fadR, Fatty acid metabolism regulator protein in Escherichia coli

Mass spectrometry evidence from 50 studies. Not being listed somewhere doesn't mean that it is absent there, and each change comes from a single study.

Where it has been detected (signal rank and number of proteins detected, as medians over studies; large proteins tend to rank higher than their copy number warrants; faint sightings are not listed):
cultured cells (Escherichia coli with Escherichia virus T7): no. 790 of 2700 (1 study)
adhered cells: no. 490 of 950 (1 study)
cultured cells (Escherichia coli with Piromyces finnis): no. 720 of 1600 (1 study)
biofilm: no. 890 of 2100 (2 studies, 580 to 1200)
cultured cells: no. 1000 of 1900 (42 studies, middle half 820 to 1200)
cultured cells (Escherichia coli with Escherichia phage hildybeyeler): no. 1200 of 2400 (1 study)

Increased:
human serum vs RPMI medium, 2 h — Escherichia coli clinical strain MS14387 cells — 2.3-fold (n=6)
90 min outgrowth vs stationary phase (0 min) — Escherichia coli K-12 cells growing in LB — 3.4-fold (n=2)

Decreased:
editing-deficient IleRS vs wild-type IleRS, both with clpB deletion and valine added — Escherichia coli K-12 cells — 3.4-fold (n=4)
editing-deficient IleRS vs wild-type IleRS, both with clpB deletion and norvaline added — Escherichia coli K-12 cells — 2.4-fold (n=4)
valine added vs no addition, editing-deficient IleRS with clpB deletion — Escherichia coli K-12 cells — 3.2-fold (n=4)
norvaline added vs no addition, editing-deficient IleRS with clpB deletion — Escherichia coli K-12 cells — 2.2-fold (n=4); this study has 2 more such comparisons
early stationary phase vs exponential phase — Escherichia coli K-12 DH5α cells grown in M9LB medium — 1.4-fold (n=3)

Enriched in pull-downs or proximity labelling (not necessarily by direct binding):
Resc4 pull-down vs column without bait — soluble lysate of Escherichia coli on Ni-NTA columns — quantified only in Resc4 bait (n=2)
DXPS pull-down vs blank control — pull-downs from Escherichia coli MG1655 lysate with His-tag immobilized DXPS — 2.2-fold (n=3, technical repeats)